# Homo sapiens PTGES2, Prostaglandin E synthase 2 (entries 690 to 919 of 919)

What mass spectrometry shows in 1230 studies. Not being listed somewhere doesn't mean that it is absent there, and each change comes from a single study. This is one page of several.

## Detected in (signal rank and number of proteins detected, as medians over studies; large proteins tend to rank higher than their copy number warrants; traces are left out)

  oral squamous cell carcinoma: rank 2700 of 4600 (1 study)
  A1847 cells: rank 2700 of 4400 (1 study)
  cholangiocytes: rank 3500 of 7500 (1 study)
  THP-1 cells (Homo sapiens with Semliki Forest virus): rank 2900 of 4900 (1 study)
  metastatic pancreatic ductal adenocarcinoma tumor: rank 3400 of 7000 (1 study)
  kidney organoids: rank 2700 of 4200 (1 study)
  tumor: rank 3300 of 6200 (1 study)
  BJ-5ta cells: rank 3400 of 6400 (1 study)
  choroid plexus organoids: rank 3300 of 6300 (1 study)
  aortic valve: rank 2600 of 3800 (1 study)
  LX-2 cells: rank 3600 of 7300 (2 studies, 2200 to 5000)
  iPSC-derived cortical neurons: rank 3100 of 5500 (2 studies, 2300 to 3900)
  HFFF2 cells (Homo sapiens with Human betaherpesvirus 5): rank 3500 of 6800 (1 study)
  Flp-In 293 cells: rank 3700 of 7700 (1 study)
  vertebra: rank 3200 of 5700 (1 study)
  KBM-7 cells: rank 3700 of 7500 (1 study)
  A375R cells: rank 3200 of 5600 (1 study)
  MD55A3 cells: rank 3800 of 7700 (1 study)
  sperm: rank 3600 of 6800 (2 studies, 3300 to 3800)
  HCT-15 cells: rank 3300 of 5900 (2 studies, 2900 to 3700)
  CaOV3 cells: rank 3100 of 5000 (1 study)
  germinal vesicle oocytes: rank 3500 of 6000 (1 study)
  skull: rank 3200 of 5100 (1 study)
  tonsil: rank 3200 of 5000 (1 study)
  LPS141 cells: rank 3800 of 6600 (1 study)
  bronchoalveolar lavage fluid: rank 3200 of 4600 (1 study)
  H9 embryonic stem cells: rank 3200 of 4600 (1 study)
  pluripotent stem cells: rank 3500 of 5600 (1 study)
  aortic smooth muscle cells: rank 3400 of 5300 (1 study)
  pelvis: rank 3700 of 5400 (1 study)
  TIG-3 cells: rank 4400 of 6700 (1 study)
  neural stem cells: rank 5000 of 8400 (2 studies, 4600 to 5400)
  iPSC-derived midbrain progenitor cells: rank 4600 of 6700 (1 study)

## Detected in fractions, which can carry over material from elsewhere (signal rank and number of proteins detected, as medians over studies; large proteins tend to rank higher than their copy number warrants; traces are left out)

  PC-3 cells, membranes: rank 190 of 4600 (1 study)
  K562 cells, mitochondria: rank 180 of 3100 (1 study)
  U2OS cells, mitochondrial membranes: rank 260 of 3600 (1 study)
  SH-SY5Y cells, mitochondria: rank 240 of 3000 (1 study)
  U2OS cells, mitochondria: rank 230 of 2100 (1 study)
  induced pluripotent stem cells, mitochondria-enriched membranes: rank 460 of 3300 (1 study)
  HAP1 cells, mitochondria: rank 420 of 2700 (1 study)
  U2OS cells, mitochondria-enriched membranes: rank 520 of 3900 (1 study)
  skeletal muscle, mitochondria-enriched fraction: rank 300 of 1100 (1 study)
  kidney tubulointerstitium, cellular fraction: rank 400 of 2000 (1 study)
  SHEP21N cells, membranes: rank 520 of 3200 (1 study)
  glioblastoma cells, mitochondria-associated membranes: rank 850 of 7500 (1 study)
  Kelly cells, plasma membrane: rank 580 of 3400 (1 study)
  HEK293T cells, mitochondria: rank 540 of 2800 (3 studies, 450 to 680)
  P493-6 cells, membranes: rank 550 of 2700 (1 study)
  NCI-H358 cells in decellularized lung scaffold, extracellular matrix extract (Homo sapiens with Rattus norvegicus): rank 580 of 3000 (1 study)
  angular gyrus, Sarkosyl-soluble fraction: rank 680 of 4000 (1 study)
  umbilical vein endothelial cells, mitochondria (Homo sapiens with Acinetobacter baumannii): rank 540 of 2600 (1 study)
  K562 cells, mitochondria insoluble fraction: rank 560 of 2700 (1 study)
  glomerulus, cellular fraction: rank 520 of 2300 (1 study)
  fibroblasts, mitochondria: rank 530 of 2300 (1 study)
  HCT116 cells, mitochondria: rank 490 of 1900 (2 studies, 290 to 700)
  umbilical vein endothelial cells, mitochondria: rank 630 of 2900 (1 study)
  MCF7 cells, membrane and organelle fraction: rank 520 of 1800 (1 study)
  retina, RIPA buffer extract: rank 860 of 4600 (1 study)
  MOLM-13 cells, mitochondria: rank 580 of 2100 (1 study)
  HEK293 cells, mitochondria: rank 690 of 2900 (7 studies, 150 to 1200)
  retinal pigment epithelium, mitochondria-enriched fraction: rank 840 of 4100 (1 study)
  HCT116 cells, cytoplasm: rank 770 of 3200 (1 study)
  HCT116 cells, membranes: rank 710 of 2400 (1 study)
  IMR-5 cells, plasma membrane: rank 1000 of 4500 (1 study)
  NGP cells, plasma membrane: rank 1200 of 5500 (1 study)
  foreskin fibroblasts, cytoplasm: rank 1300 of 5900 (1 study)
  angular gyrus, sarkosyl-insoluble fraction: rank 1400 of 7500 (1 study)
  cerebral cortex, synaptoneurosomes: rank 1200 of 5400 (1 study)
  SK-N-BE(2)-C cells, plasma membrane: rank 1200 of 4900 (1 study)
  K562 cells, NP-40-soluble fraction: rank 1300 of 5400 (1 study)
  K562 cells, lysosomes: rank 1100 of 3700 (1 study)
  neuroblastoma xenograft, plasma membrane: rank 1200 of 4500 (1 study)
  fibroblasts, organelles: rank 1600 of 6700 (1 study)
  fibroblasts, organelles (Homo sapiens with Murine respirovirus): rank 1700 of 6700 (1 study)
  engineered vascular tissue, soluble extract: rank 1900 of 8100 (1 study)
  IMR-90 cells, insoluble fraction: rank 1800 of 7300 (1 study)
  engineered vascular tissue, ECM-enriched extract (guanidine): rank 1900 of 7800 (1 study)
  cerebral cortex, microvessels: rank 1700 of 6100 (1 study)
  fibroblasts, nucleus: rank 1800 of 6600 (1 study)
  Huh7 cells, cytoplasm: rank 1700 of 5700 (1 study)
  IMR-90 cells, soluble fraction: rank 2000 of 7100 (1 study)
  fibroblasts, nucleus (Homo sapiens with Murine respirovirus): rank 2000 of 6600 (1 study)

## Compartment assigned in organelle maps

  mitochondrion (UniProt gives Golgi and cytoplasm): U2OS cells, NCI-H1975 cells, NCI-H2009 cells, Flp-In 293 cells, MRC-5 cells, fibroblasts, HFFF2 cells, liver, HEK293 cells, SGBS adipocytes, THP-1 cells, iNeurons, iPSC-CMs, CFBE41o- cells, A549 cells

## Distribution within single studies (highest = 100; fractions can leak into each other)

  SK-BR-3 cells 100, MCF7 cells 74, HCC1569 cells 63, LCC2 cells 60, down to HCC1187 cells 46
  SUM149PT cells 100, T47D cells 79, MCF7 cells 76, CAL-51 cells 59, down to MDA-MB-157 cells 41
  HCC2157 cells 100, SUM185PE cells 82, HCC1937 cells 75, HCC1599 cells 74, down to MDA-MB-468 cells 51
  RKO cells 100, HT-29 cells 77, induced pluripotent stem cells 57
  PLB-985 cells 100, HL-60 cells 95, Kasumi-1 cells 83, SD-1 cells 82, down to U-937 cells 28
  G-361 cells 100, SH-4 cells 51, SK-MEL-3 cells 48, SK-MEL-1 cells 45, down to A375 cells 32
  MN-60 cells 100, Kasumi-2 cells 81, COG-LL-356h cells 77, MOLT-4 cells 76, down to MHH-CALL-2 cells 40
  SU.86.86 cells 100, KYSE-270 cells 100, TT cells 54, COR-L24 cells 33
  NUGC cells 100, HFE cells 35, MKN cells 33
  CAL-33 cells 100, SK-N-AS cells 49, Jurkat cells 39, HEK293T cells 36
  HCT116 cells 100, U2OS cells 60, RPE1 cells 48, HEK293T cells 47
  HuH-1 cells 100, HuH-6 cells 98, Huh7 cells 67, HepG2 cells 67, down to SNU-387 cells 25
  NCI-H1975 cells 100, MCF7 cells 95, BLM cells 72, K562 cells 68, down to Jurkat cells 23
  Panc 10.05 cells 100, HPAC cells 62, AsPC-1 cells 58, MIA PaCa-2 cells 44, down to SW1990 cells 19
  RKO cells 100, LNCaP cells 71, MCF7 cells 39, HepG2 cells 32, down to HEK293 cells 6
  HuH-1 cells 100, Huh-6 cells 97, Huh7 cells 67, HepG2 cells 66, down to SNU-387 cells 25
  fractions of neural stem cells: cytosol 100, whole 82, nucleus 39
  MCF10A cells 100, BT-549 cells 61, MDA-MB-231 cells 43
  fractions of HEK293T cells: whole 100, REEP5-positive ER membrane vesicles 60, microsomes 57
  fractions of HEK293T cells: whole 100, SEC61b-positive ER membrane vesicles 46, microsomes 44
  fractions of MDA-MB-231 cells: motile vesicles 100, blebbisomes 72, large extracellular vesicles 15, small extracellular vesicles 7

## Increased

  human A375 melanoma cells; riboflavin-deficient vs 1 µM riboflavin medium, 144 h: 1.5× (n=5)
  human bone marrow-derived mesenchymal stromal cells expanded in culture; adipogenic differentiation (14 days) vs undifferentiated: 2.3× (n=5)
  10-week cortical organoids differentiated from human induced pluripotent stem cells vs human induced pluripotent stem cells (UCLiOO017-A-1 line); cortical organoids (IDMA medium) vs undifferentiated iPSCs: 1.7× (n=3)
  10-week cortical organoids differentiated from human induced pluripotent stem cells vs human induced pluripotent stem cells (UCLiOO017-A-1 line); cortical organoids (BrainPhys medium) vs undifferentiated iPSCs: 2× (n=3)
  human neocortex-derived neuroepithelial stem cell cultures; 60 days of differentiation vs undifferentiated stem cells: 1.8× (n=3)
  human neocortex-derived neuroepithelial stem cell cultures; 90 days of differentiation vs undifferentiated stem cells: 2.4× (n=3)
  human neocortex-derived neuroepithelial stem cell cultures; 120 days of differentiation vs undifferentiated stem cells: 2.1× (n=2)
  adipocytes differentiated in culture from stromal vascular fraction cells of human subcutaneous adipose tissue; rosiglitazone vs solvent control: 2.4× (n=7)
  esophageal biopsies from humans; Barrett's esophagus vs normal esophagus: 2.7× (n=5)
  human HEK293 wild-type cells; hypoxia (1% O2, 1 week) vs normoxia (21% O2): 1.6× (n=3)
  human HL-60 acute myeloid leukemia cells; venetoclax-azacitidine resistant subline vs parental: 1.5× (n=4)
  human HMC3 microglial cells; Torin2 (24 h) vs DMSO: 1.7× (n=3)
  proliferative early-passage human IMR90 lung fibroblasts; Inflachromene (5 days) vs untreated: 1.7× (n=3)
  human iPSC-derived cardiomyocytes; day 60 vs day 5 of maturation, wild type: 3× (n=3)
  human iPSC-derived cardiomyocytes; day 60 vs day 5 of maturation, cTnC D65A mutant: 4.1× (n=3)
  human NGN3-inducible iPSC-derived neurons (NGN3m line) differentiated in culture; day 5 vs day 0 of doxycycline-induced NGN3 differentiation: 2.2× (n=3)
  human NGN3-inducible iPSC-derived neurons (NGN3m line) differentiated in culture; day 5 vs day 3 of doxycycline-induced NGN3 differentiation: 2.8× (n=3)
  human Ff-I01 iPSCs differentiated into hepatocyte-like cells in 2D culture; day 17 of differentiation vs day 0 iPSCs: 1.5× (n=2)
  human K562 cells with SNORD127 gene inactivated; PMA vs untreated, in SNORD127-inactivated cells: 1.7× (n=3)
  adjacent non-tumour kidney tissue from patients with chromophobe renal cell carcinoma; chromophobe renal cell carcinoma tumour vs adjacent healthy kidney tissue: 1.8× (n=10)
  immortalized human KM155C25 skeletal muscle satellite cells; differentiation day 2 (48 h) vs proliferating myoblasts (day -1): 1.4× (n=3)
  immortalized human KM155C25 skeletal muscle satellite cells; differentiation day 3 (72 h) vs proliferating myoblasts (day -1): 1.5× (n=3)
  immortalized human KM155C25 skeletal muscle satellite cells; differentiation day 4 (96 h) vs proliferating myoblasts (day -1): 1.6× (n=3)
  fresh-frozen tumour tissue from patients with liver or bile duct cancers; hepatocellular carcinoma vs intrahepatic cholangiocarcinoma on normal liver: 1.7× (n=6)
  liver tissue of hepatocellular carcinoma patients; hepatocellular carcinoma tumor vs matched adjacent non-tumor tissue: 1.7× (n=8)
  liver biopsies from adults; NASH vs healthy liver: quantified only in NASH (n=4)
  human MCF-7 breast cancer cells; Melbourne Medium vs conventional DMEM, both in 2D culture: 1.5× (n=4)
  human MCF7 breast cancer cells; tamoxifen-resistant (TAMR) vs parental, both serum-starved and unstimulated: 1.8× (n=3)
  human MCF7 breast cancer cells; tamoxifen-resistant (TAMR) cells with 4-hydroxytamoxifen vs parental cells in normal medium: 1.6× (n=3)
  human MDA-MB-231 breast cancer cells; palbociclib (7 days) vs DMSO, serum-free medium for the last 24 h: 1.3× (n=3)
  human MM.1S multiple myeloma cells; E14 (1 µM, 18 h) vs DMSO: 1.5× (n=4)
  extracellular vesicles secreted by human MOLM-14 acute myeloid leukemia cells; 100 nM crenolanib vs DMSO control: 1.9× (n=3)
  extracellular vesicles secreted by human MOLM-14 acute myeloid leukemia cells; 10 nM crenolanib plus 50 nM HPI-1 vs DMSO control: 1.6× (n=3)
  surface proteins of human monocyte-derived macrophages differentiated in culture from CD14+ blood monocytes; interleukin-4 (M2a polarisation) vs M-CSF-only control: 1.8× (n=2)
  pancreatic cells differentiated in vitro from human embryonic stem cell line HUES8; day 59 duct-like organoids vs day 13 pancreatic progenitors: 2× (n=3)
  human PaTu-8902 pancreatic cancer cells; 500 nM brequinar (7 days) vs DMSO: 1.4× (n=3)
  human PaTu-8902 pancreatic cancer cells; 5 uM brequinar (7 days) vs DMSO: 1.6× (n=3)
  human PaTu-8988T pancreatic cancer cells; 5 uM brequinar (24 h) vs DMSO: 1.3× (n=3)
  human SH-SY5Y neuroblastoma cells; retinoic acid in 10% FBS for 6 days vs undifferentiated: 1.8× (n=3)
  vastus lateralis skeletal muscle of adult women; long-term endurance training vs untrained, in women: 1.4× (n=8)
  full-thickness skin biopsies from leg wounds of healthy older adults; 2 days after wounding vs 1 day after wounding: 1.6× (n=14)
  in vitro stimulated primary human T cells; chronic vs acute stimulation at day 6: 1.7× (n=3)
  culture supernatant of human THP-1 cells; TNF plus cycloheximide (4 h) vs before treatment: quantified only in 4 h (n=4)
  PMA-differentiated human THP-1 macrophages vs human THP-1 cells; PMA-differentiated M0 macrophages vs undifferentiated THP-1 monocytes: 2.1× (n=3)
  human UM-Chor1 chordoma cells expressing Cas9; TBXT-inhibiting DARPin D4 vs control DARPin E3_5, both with non-targeting sgRNA: 2× (n=3)
  human UM-Chor1 chordoma cells expressing Cas9; TBXT-inhibiting DARPin D4 vs control DARPin E3_5, both with IGFBP3 knockout: 2× (n=3)
  human WERI-RB1 retinoblastoma cells; etoposide-resistant WERI-ETOR vs parental WERI-RB1: 1.7× (n=5)

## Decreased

  human A375 melanoma cells; auranofin vs untreated control: 1.8× (n=3)
  human BT-549 breast cancer cells vs human MCF-10A breast epithelial cells; BT-549 triple-negative breast cancer cells vs non-tumorigenic MCF-10A cells: 1.6× (n=9)
  brain microvessels isolated from post-mortem human cortex; development group (neonates and infants) vs children and adults: 2.1× (n=10)
  human cerebral organoids derived from stem cells; day 43 vs day 0 of differentiation: 1.4× (n=4)
  human cerebral organoids derived from stem cells; day 70 vs day 0 of differentiation: 1.3× (n=4)
  cultured human cells; covalent PIN1 inhibitor CL71 vs DMSO: 1.8× (n=2)
  cultured human cells; covalent PIN1 inhibitor CL74 vs DMSO: 1.3× (n=2)
  embryoid bodies differentiated from human hi12 iPSCs vs human hi12 induced pluripotent stem cells; embryoid bodies vs iPSCs: 1.7× (n=3)
  human HCT116 colorectal cancer cells; CSC-enriched spheroids in serum-free 3D culture vs adherent parental cells in serum-containing medium: 1.7× (n=3)
  immature hepatocytes (day 16 of differentiation) derived from human embryonic stem cells; HNF4A DNA-binding domain deletion vs wild type, at day 16: 1.5× (n=4)
  human HT-29 colorectal adenocarcinoma cells; 25 µM mitragynine (24 h) vs DMSO vehicle: 1.7× (n=5)
  human HT-29 colorectal adenocarcinoma cells; 50 µM mitragynine (24 h) vs DMSO vehicle: 1.5× (n=5)
  human imBMEP-A immortalized bone marrow erythroid progenitor cells; day 7 vs day 0 of differentiation: 2× (n=8)
  H9 human embryonic stem cells differentiating into induced neurons by NGN2 induction; day 2 vs day 0 of neuronal differentiation: 1.5× (n=2)
  H9 human embryonic stem cells differentiating into induced neurons by NGN2 induction; day 4 vs day 0 of neuronal differentiation: 1.6× (n=2)
  H9 human embryonic stem cells differentiating into induced neurons by NGN2 induction; day 6 vs day 0 of neuronal differentiation: 1.9× (n=2)
  H9 human embryonic stem cells differentiating into induced neurons by NGN2 induction; day 8 vs day 0 of neuronal differentiation: 2.2× (n=2); this study has 2 more such comparisons
  human iPSC-derived NGN2-induced glial-free excitatory neurons (igNeurons) differentiated from iPSCs; 9 days of differentiation vs undifferentiated iPSCs: 1.7× (n=3)
  human jejunal enteroids derived from adult stem cells; apical-out suspension culture vs Matrigel culture, both in differentiation medium for 6 days: 1.7× (n=4)
  human K029A melanoma cells; chronic BRAF-inhibitor resistant vs parental, both DMSO-treated: 1.8× (n=3)
  lysosomes isolated by Lyso-IP from human K562 CRISPRi cells (total lysosomal extract); ATP6V1E1 knockdown vs non-targeting control: 1.9× (n=3)
  human MCF10A cells; TGF-β1 (10 days) vs untreated: 1.3× (n=2)
  human MCF7 breast cancer cells; STARD7 shRNA knockdown vs control shRNA: 1.5× (n=3)
  human MDA-MB-231 breast cancer cells vs human MCF-10A breast epithelial cells; MDA-MB-231 triple-negative breast cancer cells vs non-tumorigenic MCF-10A cells: 2.2× (n=9)
  human MDA-MB-435 cells; CPYPP (10 µM, 24 h) vs untreated: 2.4× (n=2)
  monocyte-derived myeloid cells from healthy human blood donors; CAF-induced MDSC vs immature dendritic cells: 2× (n=3)
  human PC3 prostate cancer cells vs human RWPE-1 benign prostate epithelial cells; PC3 prostate cancer cells vs benign RWPE-1 cells, both in MEM: 1.8× (n=3)
  human ReNcell neural stem cells differentiated into neurons; day 18 vs day 0 of neuronal induction, 2D culture: 1.4× (n=2)
  human RPE1 cells arrested in G1 with palbociclib; palbociclib alone (enlarged) vs palbociclib plus Torin1 for 6 days: 1.3× (n=3)
  human SEM B-cell acute lymphoblastic leukemia cells carrying an auxin-inducible degron on CTCF; CTCF degradation by IAA (48 h) vs untreated: 1.4× (n=3)
  sonicate fluid from arthroplasty components removed at revision surgery from people; periprosthetic joint infection vs non-infectious arthroplasty failure: 1.6× (n=24)

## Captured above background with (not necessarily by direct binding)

  anti-FLAG pull-downs from human 293 cells transfected with FLAG-AK2 vs anti-FLAG pull-downs from human 293 cells transfected with empty vector; FLAG-AK2 pull-down vs empty vector pull-down, both SDA crosslinked in cells: 3× (n=3)
  anti-HA pull-downs from human A549 cells expressing HA-tagged viral proteins; HA-SARS-CoV ORF9b pull-down vs control pull-down: 3.9× (n=4)
  neutravidin pull-downs of clicked probe-labeled proteins from human epithelial cancer cells; x-alk-IAA probe with UV vs DMSO vehicle: quantified only in x-alk-IAA UV (n=4)
  neutravidin pull-downs of clicked probe-labeled proteins from human epithelial cancer cells; alk-IAA vs DMSO vehicle: quantified only in alk-IAA (n=4)
  anti-FLAG pull-downs from human HEK Flp-In T-REx 293 cells; C-terminally FLAG-HA-tagged FAM98A pull-down vs parental cells without construct: 2.5× (n=3)
  anti-AGT immunoprecipitates from human HEK293 cells; AGT-Mi-expressing cells vs untransfected cells, anti-AGT pull-down: 2.6× (n=3)
  anti-FLAG pull-downs of mitochondria from human HEK293 Flp-In T-REx cells; FLAG-TOM20 pull-down vs control pull-down: 2.7× (n=4)
  antibody-guided proximity-labeling pull-downs from human HEK293T cells; anti-SSBP1 antibody vs control IgG: quantified only in SSBP1 antibody (n=3)
  antibody-guided proximity-labeling pull-downs from human HEK293T cells; anti-TOMM20 antibody vs control IgG: 5.1× (n=3)
  anti-GFP BiCAP pull-downs from human HEK293T cells co-expressing V1 and V2 constructs; FAM134B BiCAP pull-down vs control vector pull-down: 2.2× (n=3)
  anti-GFP BiCAP pull-downs from human HEK293T cells co-expressing V1 and V2 constructs; FAM134B BiCAP pull-down vs control vector pull-down, both with Torin 1: 3.2× (n=3)
  anti-FLAG pull-downs from mitochondria of human HEK293T cells; TOMM22-FLAG pull-down vs empty vector pull-down, both after tBu-PhoX crosslinking: 3.1× (n=5)
  anti-His pull-downs from human HEK293T Flp-In T-REx cells after DSP cross-linking and digitonin lysis; AFG3L2-His pull-down vs cells without His-tagged bait: 5.4× (n=4)
  anti-His pull-downs from human HEK293T Flp-In T-REx cells after DSP cross-linking and digitonin lysis; AFG3L2 E408Q-His pull-down vs cells without His-tagged bait: 4.3× (n=4)
  probe-labelled protein enrichments from human HEK293T cells; N3pSof probe (100 µM) vs DMSO: 30× (n=4)
  probe-labelled protein enrichments from human HEK293T cells; N3pSof probe (200 µM) vs DMSO: 68× (n=4)
  probe-labelled protein enrichments from human HEK293T cells; proN6pA probe (100 µM) vs DMSO: 2.3× (n=4)
  WEL028 probe streptavidin pull-downs from human HL-60 cells differentiated towards macrophages with PMA (16 nM, 48 h); WEL028 (1 µM, 48 h) probe pull-down vs DMSO vehicle, FES S700C knock-in: quantified only in S700C WEL028 (n=3)
  anti-HSP27 immunoprecipitations from human LNCaP prostate cancer cells; HSP27 immunoprecipitation vs beads-only control: 2.3× (n=3)
  streptavidin pull-downs from human cells with doxycycline-induced NRAS Q61R expression after 14 days of senescence induction; 673A-MA probe pull-down vs DMSO no-probe control: 8.1× (n=4)
  anti-HA pull-downs from human renal proximal tubule epithelial cells with CLCN5 deleted; HA-tagged wild-type ClC-5 pull-down vs control pull-down: 6.6× (n=3)
  APEX2 proximity-labelling streptavidin pull-downs from human U2OS Flp-In T-REx cells expressing mitochondria-anchored FRB-FIS1; APEX2-ULK1 wild type vs APEX2 alone, both tethered to mitochondria: quantified only in ULK1 wild-type (n=3)

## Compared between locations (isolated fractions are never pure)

  extracellular vesicles isolated by density gradient from postmortem brain tissue of individuals with Alzheimer's disease; density fraction 7 (mitochondria-enriched EVs) vs fraction 4 (endo-lysosomal-enriched EVs): 3.5× higher (n=8)
  extracellular vesicles isolated by density gradient from postmortem brain tissue of individuals with Alzheimer's disease; density fraction 8 vs fraction 1: 4.1× higher (n=5)
  Homo sapiens CD4+ T cells; membrane/organelle fraction vs cytosol, resting cells: 3.3× higher (n=3)
  Homo sapiens foreskin fibroblasts; nuclear vs cytoplasmic fraction, mock-infected: 7.9× lower (n=3)
  Homo sapiens; HCT116 vs HCT15 cells, both with BSA vehicle: 2.5× higher (n=6)
  Homo sapiens HEK293F cells; nuclear fraction vs cytoplasmic fraction: 6.1× lower (n=4)
  human HEK293T cells expressing cleavable epitope-tagged REEP5; microsomes vs cell lysate: 1.8× lower (n=3)
  human HEK293T cells expressing cleavable epitope-tagged SEC61b; microsomes vs cell lysate: 2.2× lower (n=3)
  Homo sapiens; HepG2 cells vs PH5CH hepatocytes: 1.8× higher (n=3)
  Homo sapiens; HT-29 cells vs iPSCs: 1.4× higher (n=3)
  Homo sapiens; Huh-7 Lunet hepatoma cells vs HEK293 cells: 1.5× higher (n=4)
  Homo sapiens; HUVECs vs iPSCs: 1.7× higher (n=3)
  Homo sapiens; KURAMOCHI vs CAOV3 cells: 1.7× higher (n=6)
  Homo sapiens; MCF-7 vs HEK293 cells: 3.9× higher (n=3)
  extracellular vesicles from human MDA-MB-231 breast cancer cells; MoVes vs small EVs: 14× higher (n=3)
  human neural stem cells; nucleus vs whole cell input: 2.2× lower (n=4)
  human neural stem cells; nucleus vs cytosol: 2.6× lower (n=4)
  Homo sapiens; hSYN1::dTomato+ neurons vs SOX2::EGFP+ progenitors at day 60: 1.5× higher (n=3)
  Homo sapiens; hSYN1::dTomato+ neurons vs SOX2::EGFP+ progenitors at day 90: 1.6× higher (n=3)
  Homo sapiens; PC3 vs 22RV1 cells, both vehicle controls in full medium: 2.4× lower (n=2)
  Homo sapiens; RKO cells vs iPSCs: 1.8× higher (n=3)
  Homo sapiens; SCC-25 cells vs HSC-6 cells: 1.6× lower (n=3)
  laser-microdissected formalin-fixed post-mortem human brain tissue; white matter vs cortex in control brain: 2.8× lower (n=3)

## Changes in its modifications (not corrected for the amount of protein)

  K141 acetylation (Q9H7Z7): human JJN3 multiple myeloma cells; KANSL2 knockout vs wild type: 1.4× lower (n=4)
  S95 phosphorylation (Q9H7Z7): human HCT116 cells; Salmonella infection (2 h) vs uninfected: 2.2× higher (n=3)
  S95 phosphorylation (Q9H7Z7): human HCT116 cells; Salmonella infection for 2 h vs 30 min: 1.9× higher (n=3)